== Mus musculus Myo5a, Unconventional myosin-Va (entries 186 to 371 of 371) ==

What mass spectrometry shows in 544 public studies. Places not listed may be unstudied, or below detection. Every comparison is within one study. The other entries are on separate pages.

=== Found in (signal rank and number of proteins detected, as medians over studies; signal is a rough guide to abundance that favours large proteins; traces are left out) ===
bone marrow | #2900 of 6200 (3 studies, 1600 to 4100)
large intestine | #3100 of 7300 (1 study)
CD8+ T cells | #3000 of 6700 (9 studies, middle half 2300 to 3300)
stomach | #3200 of 7700 (2 studies, 2400 to 4100)
fetal liver HSPCs | #2300 of 3800 (1 study)
late 1-cell embryo | #2700 of 5200 (2 studies, 2600 to 2800)
left ventricle | #2600 of 4900 (2 studies, 1900 to 3300)
lung | #3000 of 6300 (9 studies, middle half 2500 to 3700)
right ventricle | #2700 of 5000 (2 studies, 2100 to 3300)
small intestine | #2900 of 6000 (2 studies, 1700 to 4100)
CGR8 cells | #2900 of 6000 (1 study)
mammary xenograft tumor (Homo sapiens with Mus musculus) | #3400 of 8100 (1 study)
gastruloids | #2800 of 5000 (1 study)
blood basophils | #2400 of 3700 (1 study)
embryonic stem cells | #2900 of 5000 (17 studies, middle half 2300 to 3500)
CD4+ T cells | #3300 of 6600 (6 studies, 1900 to 4200)
MII oocytes | #3000 of 5200 (2 studies, 2600 to 3300)
AML12 cells | #2600 of 4100 (3 studies, 1100 to 2900)
nucleus pulposus | #2700 of 4300 (1 study)
visceral adipose tissue | #3900 of 8700 (1 study)
lineage-negative bone marrow cells | #2700 of 4000 (1 study)
C2C12 myotubes | #3100 of 5400 (2 studies, 1900 to 4300)
adipose tissue | #3500 of 6500 (1 study)
T-cell blasts | #2800 of 4100 (1 study)
leukemia stem cells | #3400 of 6100 (2 studies, 2200 to 4700)
subcutaneous adipose tissue | #4100 of 8700 (1 study)
mIMCD-3 cells | #3000 of 4700 (1 study)
liver-recruited macrophages | #3000 of 4600 (1 study)
Hoxb8 progenitor cells | #3100 of 4800 (1 study)
gonadal adipose tissue | #3600 of 6400 (1 study)
small cell lung cancer cells | #3400 of 5700 (1 study)
epididymal white adipose tissue | #3500 of 5500 (4 studies, 2600 to 4600)
kidney glomerulus | #4400 of 8800 (1 study)
colon | #4400 of 8800 (3 studies, 2800 to 5100)
glomeruli | #4800 of 9700 (1 study)
ovary | #4100 of 6900 (2 studies, 2800 to 5400)
subcutaneous white adipose tissue | #3800 of 6100 (3 studies, 3300 to 4200)
cardiac outflow tract | #4100 of 6200 (1 study)
kidney tubules | #4300 of 6600 (1 study)
colon epithelium (Mus musculus with Citrobacter rodentium) | #4200 of 6300 (1 study)
jejunum | #5000 of 7600 (2 studies, 3300 to 6600)
pluripotent stem cells | #4800 of 7000 (1 study)
thoracic aorta | #5400 of 7900 (1 study)

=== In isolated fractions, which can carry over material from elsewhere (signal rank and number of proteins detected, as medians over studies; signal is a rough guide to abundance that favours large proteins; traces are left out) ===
hippocampus, autophagic vesicles | #22 of 1800 (1 study)
cerebral cortex, synaptic membranes | #22 of 1100 (1 study)
brain, synaptoneurosomes | #44 of 4300 (1 study)
spinal cord, insoluble fraction | #44 of 3800 (1 study)
brain, membranes | #45 of 3900 (3 studies, 25 to 260)
brain, synaptic vesicles | #53 of 3100 (1 study)
cerebral cortex, synaptoneurosomes | #85 of 5500 (2 studies, 25 to 140)
forebrain, integral membranes | #51 of 1900 (1 study)
macrophages, ribosomes | #44 of 1400 (1 study)
brain, synaptosomes | #81 of 1800 (1 study)
hippocampus, FACS-sorted mossy fiber synaptosomes | #98 of 2400 (1 study)
brain and spinal cord, myelin | #140 of 4400 (1 study)
bone marrow-derived macrophages, phagosomes | #100 of 2100 (1 study)
striatum synaptosomes, synaptosomes | #120 of 2500 (1 study)
cerebral cortex, synaptosomes | #270 of 6400 (2 studies, 36 to 500)
neocortex, 80S ribosomes | #160 of 2200 (1 study)
cerebral cortex, synaptic fraction | #150 of 1700 (1 study)
neocortex, polysomes | #170 of 2000 (1 study)
synaptosomes | #200 of 2300 (2 studies, 190 to 210)
brain, pericentric heterochromatin | #230 of 2800 (1 study)
striatum, synaptosomes | #420 of 7800 (1 study)
prefrontal cortex, synaptic membranes | #270 of 3100 (1 study)
hippocampus, synaptic membranes | #260 of 2900 (1 study)
brain, mitochondria | #260 of 2700 (2 studies, 240 to 290)
cortical neuron neurites, neurites | #360 of 4500 (1 study)
striatum, crude synaptosomes | #150 of 830 (1 study)
cerebellum, synaptic membranes | #300 of 3000 (1 study)
placenta, extracellular vesicles | #200 of 1200 (1 study)
retina, membranes | #310 of 2600 (2 studies, 120 to 510)
brain, myelin | #230 of 1300 (2 studies, 100 to 370)
hippocampus, P2 membrane fraction | #350 of 2900 (1 study)
hippocampus, synaptosomes | #450 of 3900 (6 studies, 41 to 720)
splenic dendritic cells, plasma membrane | #270 of 1400 (1 study)
striatum, synaptic membranes | #380 of 2700 (2 studies, 360 to 400)
inferior colliculus, synaptosome-enriched P2 fraction | #520 of 4700 (1 study)
cerebral cortex, cytosol | #710 of 8200 (1 study)
hippocampus, cytosol | #740 of 7800 (1 study)
cortical neuron soma, soma | #660 of 5800 (1 study)
MH-S cells, extracellular vesicles | #570 of 4300 (1 study)
embryonic stem cells, mitotic chromosomes | #530 of 3100 (1 study)
cortical neurons, membranes | #420 of 1900 (1 study)
liver, pericentric heterochromatin | #450 of 2100 (1 study)
brain, nucleus | #540 of 3100 (1 study)
bone marrow-derived dendritic cells, phagosomes | #470 of 2300 (1 study)
liver, nucleus | #530 of 2800 (1 study)
dermal microvascular endothelial cells, extracellular vesicles | #760 of 3300 (1 study)
frontal cortex, synaptosomes | #810 of 3000 (1 study)
embryonic stem cells, nucleus | #900 of 3100 (1 study)
embryonic stem cells, chromatin | #1400 of 6100 (2 studies, 1100 to 1600)
brown adipose tissue, mitochondria | #1200 of 4300 (1 study)
bone marrow, cytoplasm | #1700 of 7300 (1 study)
C2C12 cells, nucleus | #1700 of 5800 (1 study)
gonadal white adipocytes, culture medium | #2000 of 6900 (1 study)
bone marrow, membranes | #2300 of 8900 (1 study)

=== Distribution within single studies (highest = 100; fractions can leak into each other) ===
right atrium 100, left atrium 97, left ventricle 35, right ventricle 31
brain 100, kidney 11, liver 10
MII oocytes 100, late 1-cell embryo 98, 8-cell embryo 95, late 2-cell embryo 94, down to blastocyst 42
cultured microglia 100, BV-2 cells 90, microglia 15
brain 100, kidney 16, liver 15
brain 100, small intestine 15, stomach 12, lung 11, down to spleen 5
dorsal spinal cord 100, sciatic nerve 65, dorsal root ganglion 53, paw skin 17
fractions of neural stem cells: cytosol 100, whole 60, nucleus 27
fractions of 4T1 cells: large extracellular vesicles 100, 2800 g pellet 61, small extracellular vesicles 54, blebbisomes 51, down to motile vesicles 20

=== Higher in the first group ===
Lactobacillus reuteri lysate vs untreated, day 8 of differentiation, in 3T3-L1 adipocytes differentiated in culture: 1.6-fold (n=4)
obese vs lean mice, ultracentrifugation-isolated AdEVs, in adipocyte-derived extracellular vesicles from epididymal white adipose tissue of male C57BL/6J mice, isolated by ultracentrifugation: 1.9-fold (n=4)
anti-IgM (40 h) vs naive, in B cells purified from lymph nodes of adult C57BL/6 mice: 1.5-fold (n=3)
CD3/CD28 activation for 48 h vs non-stimulated, empty vector, in primary CD4+ T cells from mice transduced with an empty vector: 1.7-fold (n=4)
CD3/CD28 stimulation for 48 h vs not stimulated, Foxk1 knockout, in CD8+ T cells from wild-type mice: 3.1-fold (n=4)
lysolecithin lesion at 7 dpi vs no injection, in corpus callosum of mice: 1.6-fold (n=4)
48 h of epiblast-like cell induction vs untreated, in mouse embryonic stem cells (E14TG2a) differentiated towards epiblast-like cells: 4.6-fold (n=4)
72 h of epiblast-like cell induction vs untreated, in mouse embryonic stem cells (E14TG2a) differentiated towards epiblast-like cells: 10-fold (n=4)
CHIR99021 only (PD0325901 withdrawn) for 1 day vs 2iL, in mouse E14Tg2a embryonic stem cells: quantified only in CHIR only d1 (n=3)
8 weeks high-fat diet vs 8 weeks regular chow, in epididymal visceral white adipose tissue of mice: 8.5-fold (n=5)
4 weeks high-fat diet then 4 weeks chow vs 8 weeks regular chow, in epididymal visceral white adipose tissue of mice: 22-fold (n=5)
medium from Atg7 knockout adipocytes vs medium from wild type adipocytes, both on high-fat diet, in medium conditioned for 24 h by gonadal white adipose tissue adipocytes from high-fat-diet-fed mice: 2.3-fold (n=4)
day 4 neutrophils vs day 0 progenitors, control cells, in neutrophils differentiated from mouse Hoxb8 cells for 4 days vs mouse Hoxb8 cell-derived progenitors, before differentiation: 2.8-fold (n=3)
CCl4 vs olive oil control, in liver of male C57BL/6 mice: 1.6-fold (n=3)
HCC recurrence vs no recurrence, in distant normal liver tissue of mice with hepatocellular carcinoma: quantified only in Recurrent (n=7)
bleomycin-induced fibrosis at day 28 vs healthy day 0, in lung tissue of mice: 2.1-fold (n=4)
APP NL-G-F knock-in vs wild type, 12 months old, in CD11b-positive microglia isolated from cerebrum of mice: 5-fold (n=3)
Cln3Δex7/8 homozygous vs control, at 12 months of age, in acutely isolated (CD11b MACS) microglia from mice: 2.5-fold (n=4)
postnatal day 5 vs day 2, in oocytes isolated from mouse ovaries: 2.8-fold (n=6)
Pkp2 conditional knockout vs control, in right ventricle of mice: 1.6-fold (n=5)
old vs young, in back skin of mice: 1.8-fold (n=4)
zygotene vs leptotene spermatocytes, in sorted male germ cells from mouse testis: 1.7-fold (n=3)
pathogenic Th2 (TSLP + anti-GITR) vs classical Th2 polarisation, in HDAC1 knockout cells, in in vitro polarised CD4+ T cells from spleen and lymph nodes of mice: 1.3-fold (n=4)

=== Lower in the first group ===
trametinib plus nintedanib (3 days) vs untreated, in secreted proteins in concentrated culture supernatant of mouse 9091 pancreatic cancer cells: 1.8-fold (n=3)
blastocyst vs full-grown oocyte, in blastocysts from C57BL/6J female x PWK/PhJ male mice, cultured in vitro from 8-cell embryos vs full-grown oocytes of C57BL/6J female mice: quantified only in Full-grown oocyte (n=2)
high-fat diet vs normal chow diet, in interscapular brown adipose tissue of mice: 1.3-fold (n=4)
Usp30 knockout vs wild type, both restimulated with anti-CD3 for 4.5 h, in in vitro activated cytotoxic T lymphocytes from mouse, maintained in IL-2: 1.6-fold (n=4)
2i + LIF medium vs serum + LIF medium, in 46C mouse embryonic stem cells: 1.7-fold (n=2)
Pam3CSK4 (100 ng/mL, 6 h) vs untreated, in immortalized bone-marrow-derived macrophages from mice: 1.6-fold (n=3)
NPLC0393 vs no NPLC0393, both with CCl4, in liver of male C57BL/6 mice: 1.4-fold (n=3)
hepatocyte Tsc1 knockout vs wild type, in livers of adult female mice after 24 h fasting: 1.4-fold (n=4)
day 21 vs day 7 of osteogenic differentiation, in matrix vesicles isolated from extracellular matrix of MC3T3-E1 mouse osteoblast cultures: 1.4-fold (n=3)
4F mini-oocytes (day 21) vs in vivo fully grown oocytes, in oocyte-like cells (mini-oocytes) induced in culture from mouse embryonic stem cells vs fully grown oocytes collected from ovaries of mice: 1.7-fold (n=3)
8F mini-oocytes (day 21) vs in vivo fully grown oocytes, in oocyte-like cells (mini-oocytes) induced in culture from mouse embryonic stem cells vs fully grown oocytes collected from ovaries of mice: 1.8-fold (n=3)
ERK inhibitor (24 h) vs DMSO, in primary myoblasts isolated from mouse gastrocnemius muscle and expanded in culture: 1.8-fold (n=3)

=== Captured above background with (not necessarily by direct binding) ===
astrocyte TurboID endfoot pull-down vs tdTomato control pull-down, both LPS-injected, in streptavidin pull-downs of biotinylated proteins from isolated cortical blood vessels of adult mice with astrocyte-specific AAV expression: 3.9-fold (n=3)
anti-EZH2 pull-down vs IgG control, in immunoprecipitates from the cytoplasmic fraction of mouse B16 melanoma cells: quantified only in EZH2 IP (n=3)
anti-RBM5 rabbit antibody pull-down vs no-antibody control, wild type, in brain tissue of wild-type and R6/2 Huntington's disease model mice, co-immunoprecipitation: quantified only in WT RBM5 rabbit Ab (n=4)
UV cross-linked vs non-cross-linked, wild type, in RNA-bound peptides from brain cells of 12-week-old wild-type and R6/2 Huntington's disease model mice: 5.7-fold (n=5)
anti-gephyrin DARPin-hFc 27G2 pull-down vs control DARPin E3_5-hFc pull-down, in pull-downs with anti-gephyrin or control binders from cortex and hippocampus lysates of adult C57BL/6J mice: 4.8-fold (n=3, technical repeats)
GFP-Eps8 pull-down vs GFP alone, both untreated, in anti-GFP pull-downs from mouse CAD cells: 960-fold (n=5)
GFP-Eps8-deltaCAP pull-down vs GFP alone, both DMSO, in GFP-trap pull-downs from mouse CAD cells: 550-fold (n=4)
alpha-adducin pull-down vs control IgG, in co-immunoprecipitates from cultured mouse hippocampal neurons (DIV 20): quantified only in adducin bait (n=2)
HDAC6 pull-down in wild-type vs HDAC6 knockout cells, both infected with influenza A virus, in anti-HDAC6 pull-downs from mouse fibroblast cells: 10-fold (n=3)
HDAC6 pull-down in wild-type vs HDAC6 knockout cells, both treated with MG132, in anti-HDAC6 pull-downs from mouse fibroblast cells: 3.8-fold (n=3)
PSD95-FLAG pull-down vs no-FLAG control, in anti-FLAG pull-downs from hippocampus of P150 mice: 4.4-fold (n=3)
APEX2-CCNF biotinylation with biotin-phenol vs without biotin-phenol, in streptavidin pull-downs from mouse N2a cells stably expressing myc-APEX2-CCNF: 25-fold (n=3)
3XFLAG-YAP pull-down vs 3XFLAG-Ruby pull-down, in anti-FLAG pull-downs from conditionally immortalized mouse podocytes (hsMPs) expressing 3XFLAG-tagged protein: quantified only in YAP bait (n=5)
3XFLAG-TAZ pull-down vs 3XFLAG-Ruby pull-down, in anti-FLAG pull-downs from conditionally immortalized mouse podocytes (hsMPs) expressing 3XFLAG-tagged protein: quantified only in TAZ bait (n=5)

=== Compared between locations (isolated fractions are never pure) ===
MoVes vs small EVs, in extracellular vesicles from mouse 4T1 breast cancer cells: 2.4-fold lower (n=3)
MoVes vs large EVs, in extracellular vesicles from mouse 4T1 breast cancer cells: 5.9-fold lower (n=3)
brain capillary fraction vs whole brain lysate, in Mus musculus: 4-fold lower (n=4)
isolated brain endothelial cells vs full brain tissue, in Mus musculus: 4-fold lower (n=4)
dorsal spinal cord vs dorsal root ganglia, in Mus musculus: 1.9-fold higher (n=6)
BFP-positive vs reporter-negative cells, in FACS-sorted cells from mouse embryonic stem cell-derived gastruloids: 1.8-fold lower (n=3)
kidney vs brain, in Mus musculus: 9.5-fold lower (n=2)
kidney vs brain, in Mus musculus: 6.2-fold lower (n=2)
kidney vs liver, ZT7, in Mus musculus nuclear extract: quantified only in Kidney ZT7 (n=3)
kidney vs liver, ZT10, in Mus musculus nuclear extract: quantified only in Kidney ZT10 (n=3)
left atrium vs left ventricle, in heart tissue of mice: 2.6-fold higher (n=3)
liver vs brain, in Mus musculus: 10-fold lower (n=2)
liver vs brain, in Mus musculus: 6.7-fold lower (n=2)
nucleus vs whole cell input, in mouse neural stem cells: 2.2-fold lower (n=4)
nucleus vs cytosol, in mouse neural stem cells: 3.6-fold lower (n=4)
pDC vs cDC1, in Mus musculus: 3.1-fold higher (n=4)
pDC vs cDC2, in Mus musculus: 1.5-fold higher (n=4)
outer nuclear layer vs photoreceptor segments, in control mice, in Mus musculus: 1.8-fold lower (n=6)
right atrium vs right ventricle, in heart tissue of mice: 2.9-fold higher (n=3)
exosomes vs parental cell lysate, in Mus musculus T-cell blasts: 2.2-fold higher (n=3)

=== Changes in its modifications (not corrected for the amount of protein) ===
S1649 phosphorylation (Q99104): high KCl (56 mM, 5 min) vs low KCl (5.6 mM, 5 min), in cultured hippocampal neurons from mouse embryos (DIV21): 1.6-fold higher (n=4)
S1650 phosphorylation (Q99104): insulin stimulation vs no insulin, both untreated, in 3T3-L1 adipocytes differentiated in culture from fibroblasts: quantified only in control insulin (n=4)
S1650 phosphorylation (Q99104): insulin (100 nM, 10 min) vs no insulin, in control cells, in mouse 3T3-L1 adipocytes differentiated in culture: quantified only in control insulin (n=6)
S1650 phosphorylation (Q99104): insulin (100 nM, 10 min) vs no insulin, in dexamethasone-treated cells, in mouse 3T3-L1 adipocytes differentiated in culture: quantified only in dex insulin (n=4)
S1650 phosphorylation (Q99104): insulin (100 nM, 10 min) vs no insulin, in MPQ-treated cells, in mouse 3T3-L1 adipocytes differentiated in culture: quantified only in MPQ insulin (n=4)
S1650 phosphorylation (Q99104): dexamethasone vs untreated, both insulin-stimulated, in mouse 3T3-L1 adipocytes differentiated in culture: 2.5-fold lower (n=4); this study has 2 more such comparisons
S1650 phosphorylation (Q99104): HBSS starvation (1 h) vs fed DMEM, in ULK1-re-expressing cells, in ULK1/ULK2 double knockout mouse embryonic fibroblasts: 4-fold lower (n=5)
S1650 phosphorylation (Q99104): Fgfr2 lacking exon 18 overexpression vs GFP, in mouse NMuMG mammary epithelial cells stably expressing the indicated construct: 2.2-fold higher (n=4)
S1652 phosphorylation (Q9Y4I1): 4OHT induction of cRAF-ErT2 (2 h) vs non-induced, both with DMSO, in Erk1-knockout, Erk2-null mouse embryonic stem cells expressing analogue-sensitive Erk2 Q103A and inducible cRAF-ErT2: 3.3-fold higher (n=3)
S600 phosphorylation (Q99104): p38a deletion (4-hydroxytamoxifen) vs ethanol vehicle, in mouse mammary tumour cells with a conditional p38a (Mapk14) allele, SILAC-labelled cultures, phosphopeptide-enriched: 2.7-fold higher (n=7)
S603 phosphorylation (Q99104): insulin (100 nM, 10 min) vs no insulin, in MPQ-treated cells, in mouse 3T3-L1 adipocytes differentiated in culture: quantified only in MPQ insulin (n=4)